## S-adenosylmethionine synthase isoform type-1 (MAT1A), Bos taurus

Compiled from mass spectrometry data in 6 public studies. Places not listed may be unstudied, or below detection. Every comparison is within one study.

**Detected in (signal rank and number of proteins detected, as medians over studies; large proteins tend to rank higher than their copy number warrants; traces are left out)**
liver	no. 110 of 720 (1 study)
blood serum	no. 250 of 400 (1 study)
cumulus cells	no. 1100 of 2100 (1 study)
sperm	no. 1700 of 2500 (1 study)

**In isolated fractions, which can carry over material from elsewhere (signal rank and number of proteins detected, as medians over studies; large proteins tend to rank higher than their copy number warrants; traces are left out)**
liver, membranes	no. 110 of 1000 (1 study)
fetal bovine serum, small extracellular vesicles	no. 190 of 800 (1 study)